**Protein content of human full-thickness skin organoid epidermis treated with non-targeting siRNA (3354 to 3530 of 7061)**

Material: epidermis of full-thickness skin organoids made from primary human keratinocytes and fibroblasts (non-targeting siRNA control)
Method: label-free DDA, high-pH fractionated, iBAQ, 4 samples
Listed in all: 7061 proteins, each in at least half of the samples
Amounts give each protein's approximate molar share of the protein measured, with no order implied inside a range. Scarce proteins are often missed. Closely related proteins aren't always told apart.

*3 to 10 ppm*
AATF (Protein AATF); ABR (Active breakpoint cluster region-related protein); ADAM10 (Disintegrin and metalloproteinase domain-containing protein 10); AGO1 (Protein argonaute-1); AGPAT3 (1-acyl-sn-glycerol-3-phosphate acyltransferase gamma); AIF1L (Allograft inflammatory factor 1-like); AK6 (Adenylate kinase isoenzyme 6); AMPD2 (AMP deaminase 2); AP1S3 (AP-1 complex subunit sigma-3); APP (Amyloid-beta precursor protein); ATP11B (Phospholipid-transporting ATPase IF); ATP2B1 (Plasma membrane calcium-transporting ATPase 1); ATP6V1C2 (V-type proton ATPase subunit C 2).
B3GNT3 (N-acetyllactosaminide beta-1,3-N-acetylglucosaminyltransferase 3); BMS1 (Ribosome biogenesis protein BMS1 homolog); BPGM (Bisphosphoglycerate mutase); C8orf82 (UPF0598 protein C8orf82); CDC42BPG (Serine/threonine-protein kinase MRCK gamma); CDK12 (Cyclin-dependent kinase 12); CDKN2AIP (CDKN2A-interacting protein); CERT1 (Ceramide transfer protein); CFAP20 (Cilia- and flagella-associated protein 20); CHCHD5 (Coiled-coil-helix-coiled-coil-helix domain-containing protein 5); CHMP4A (Charged multivesicular body protein 4a); CHRAC1 (Chromatin accessibility complex protein 1); COG5 (Conserved oligomeric Golgi complex subunit 5).
COIL (Coilin); COMMD1 (COMM domain-containing protein 1); CRLF3 (Cytokine receptor-like factor 3); Ctbp2 (C-terminal-binding protein 2); CTTNBP2NL (CTTNBP2 N-terminal-like protein); DDR1 (Epithelial discoidin domain-containing receptor 1); DECR2 (Peroxisomal 2,4-dienoyl-CoA reductase [(3E)-enoyl-CoA-producing]); DERL2 (Derlin-2); DHRS3 (Short-chain dehydrogenase/reductase 3); DHX29 (ATP-dependent RNA helicase DHX29); DIS3 (Exosome complex exonuclease RRP44); DNAAF5 (Dynein axonemal assembly factor 5); DPF2 (Zinc finger protein ubi-d4).
DTX3L (E3 ubiquitin-protein ligase DTX3L); EHD3 (EH domain-containing protein 3); EML4 (Echinoderm microtubule-associated protein-like 4); EPHA1 (Ephrin type-A receptor 1); EPN3 (Epsin-3); FAM91A1 (Protein FAM91A1); FAT2 (Protocadherin Fat 2); FCSK (L-fucose kinase); FKBP15 (FK506-binding protein 15); FRK (Tyrosine-protein kinase FRK); FUT3/FUT5 (3-galactosyl-N-acetylglucosaminide 4-alpha-L-fucosyltransferase FUT3); FXN (Frataxin, mitochondrial); FXR2 (RNA-binding protein FXR2).
GALNS (N-acetylgalactosamine-6-sulfatase); GFM2 (Ribosome-releasing factor 2, mitochondrial); GIT1 (ARF GTPase-activating protein GIT1); GPCPD1 (Glycerophosphocholine phosphodiesterase GPCPD1); GSTM2 (Glutathione S-transferase Mu 2); GTF3C5 (General transcription factor 3C polypeptide 5); GTPBP4 (GTP-binding protein 4); HDAC2 (Histone deacetylase 2); HEATR5B (HEAT repeat-containing protein 5B); HECTD1 (E3 ubiquitin-protein ligase HECTD1); HLA-B (HLA class I histocompatibility antigen, B alpha chain); HOOK2 (Protein Hook homolog 2); HSD11B2 (11-beta-hydroxysteroid dehydrogenase type 2).
HSD17B7 (3-keto-steroid reductase/17-beta-hydroxysteroid dehydrogenase 7); IMP3 (U3 small nucleolar ribonucleoprotein protein IMP3); JAGN1 (Protein jagunal homolog 1); KIAA0930 (Uncharacterized protein KIAA0930); KRI1 (Protein KRI1 homolog); KTI12 (Protein KTI12 homolog); LIG3 (DNA ligase 3); LMAN2L (VIP36-like protein); LSM14A (Protein LSM14 homolog A); LSM14B (Protein LSM14 homolog B); LYN (Tyrosine-protein kinase Lyn); LYRM7 (Complex III assembly factor LYRM7); MAK16 (Protein MAK16 homolog).
MALT1 (Mucosa-associated lymphoid tissue lymphoma translocation protein 1); MCM5 (DNA replication licensing factor MCM5); MCM7 (DNA replication licensing factor MCM7); MCRIP1 (Mapk-regulated corepressor-interacting protein 1); MED4 (Mediator of RNA polymerase II transcription subunit 4); MFSD5 (Molybdate-anion transporter); MIEN1 (Migration and invasion enhancer 1); MIPEP (Mitochondrial intermediate peptidase); MKRN2 (E3 ubiquitin-protein ligase makorin-2); MLST8 (Target of rapamycin complex subunit LST8); MRPL33 (Large ribosomal subunit protein bL33m); MRPS5 (Small ribosomal subunit protein uS5m); MSRA (Mitochondrial peptide methionine sulfoxide reductase).
MT-CO1 (Cytochrome c oxidase subunit 1); NAA20 (N-alpha-acetyltransferase 20); NAT1 (Arylamine N-acetyltransferase 1); NDUFV3 (NADH dehydrogenase [ubiquinone] flavoprotein 3, mitochondrial); NFU1 (NFU1 iron-sulfur cluster scaffold homolog, mitochondrial); NOP9 (Nucleolar protein 9); NUBP1 (Cytosolic Fe-S cluster assembly factor NUBP1); NUDCD1 (NudC domain-containing protein 1); NUDCD3 (NudC domain-containing protein 3); NUP205 (Nuclear pore complex protein Nup205); NUP214 (Nuclear pore complex protein Nup214); NUP35 (Nucleoporin NUP35); OPTN (Optineurin).
OSGEP (tRNA N6-adenosine threonylcarbamoyltransferase); OXR1 (Oxidation resistance protein 1); P3H2 (Prolyl 3-hydroxylase 2); PAK1 (Serine/threonine-protein kinase PAK 1); PANX1 (Pannexin-1); PARVA (Alpha-parvin); PFAS (Phosphoribosylformylglycinamidine synthase); PGGT1B (Geranylgeranyl transferase type-1 subunit beta); PIH1D1 (PIH1 domain-containing protein 1); PIP4P1 (Type 1 phosphatidylinositol 4,5-bisphosphate 4-phosphatase); POLR2D (DNA-directed RNA polymerase II subunit RPB4); POMP (Proteasome maturation protein); POP7 (Ribonuclease P protein subunit p20).
PPFIBP1 (Liprin-beta-1); PPIE (Peptidyl-prolyl cis-trans isomerase E); PRAF2 (PRA1 family protein 2); PRKD2 (Serine/threonine-protein kinase D2); PRMT3 (Protein arginine N-methyltransferase 3); PRPSAP1 (Phosphoribosyl pyrophosphate synthase-associated protein 1); PRUNE1 (Exopolyphosphatase PRUNE1); PSIP1 (PC4 and SFRS1-interacting protein); PTK7 (Inactive tyrosine-protein kinase 7); PTPRF (Receptor-type tyrosine-protein phosphatase F); PWP2 (Periodic tryptophan protein 2 homolog); QKI (KH domain-containing RNA-binding protein QKI); RAB23 (Ras-related protein Rab-23).
RABL3 (Rab-like protein 3); RETREG2 (Reticulophagy regulator 2); RHBDD2 (Rhomboid domain-containing protein 2); RHOD (Rho-related GTP-binding protein RhoD); RLIG1 (RNA ligase 1); RPP25L (Ribonuclease P protein subunit p25-like protein); RPRD1A (Regulation of nuclear pre-mRNA domain-containing protein 1A); RRP12 (RRP12-like protein); RUFY3 (Protein RUFY3); SBF1 (Myotubularin-related protein 5); SCYL1 (N-terminal kinase-like protein); SEC16A (Protein transport protein Sec16A); SEPHS2 (Selenide, water dikinase 2).
SERPINE1 (Plasminogen activator inhibitor 1); SH3PXD2B (SH3 and PX domain-containing protein 2B); SIGMAR1 (Sigma non-opioid intracellular receptor 1); SLAIN2 (SLAIN motif-containing protein 2); SLC1A4 (Neutral amino acid transporter A); SLC25A4 (ADP/ATP translocase 1); SLC38A2 (Sodium-coupled neutral amino acid symporter 2); SMAP2 (Stromal membrane-associated protein 2); SPTLC3 (Serine palmitoyltransferase 3); SRPK1 (SRSF protein kinase 1); SRRM2 (Serine/arginine repetitive matrix protein 2); STAT5B (Signal transducer and activator of transcription 5B); STING1 (Stimulator of interferon genes protein).
STXBP1 (Syntaxin-binding protein 1); SUPT5H (Transcription elongation factor SPT5); SWAP70 (Switch-associated protein 70); TARS2 (Threonine--tRNA ligase, mitochondrial); TBC1D22A (TBC1 domain family member 22A); TBC1D9B (TBC1 domain family member 9B); THYN1 (Thymocyte nuclear protein 1); TNS4 (Tensin-4); TRAPPC8 (Trafficking protein particle complex subunit 8); UBAP2 (Ubiquitin-associated protein 2); UBE2O ((E3-independent) E2 ubiquitin-conjugating enzyme); UBE2R2 (Ubiquitin-conjugating enzyme E2 R2); UEVLD (Ubiquitin-conjugating enzyme E2 variant 3).
VKORC1L1 (Vitamin K epoxide reductase complex subunit 1-like protein 1); VPS13C (Intermembrane lipid transfer protein VPS13C); VPS50 (Syndetin); WASHC2A (WASH complex subunit 2A); WDR3 (WD repeat-containing protein 3); XPO5 (Exportin-5); YIPF3 (Protein YIPF3); YY1 (Transcriptional repressor protein YY1).